== protein-serine/threonine phosphatase (LOC107909673), Gossypium hirsutum ==

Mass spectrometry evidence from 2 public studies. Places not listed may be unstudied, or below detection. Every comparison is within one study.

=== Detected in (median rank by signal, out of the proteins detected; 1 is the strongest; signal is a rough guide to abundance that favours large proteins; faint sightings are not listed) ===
* mature pollen	rank 540 of 4400 (1 study)
* pollen	rank 410 of 810 (1 study)
* pollen, binucleate microspore stage	rank 1400 of 4500 (1 study)
* pollen, tetrad stage	rank 2800 of 4400 (1 study)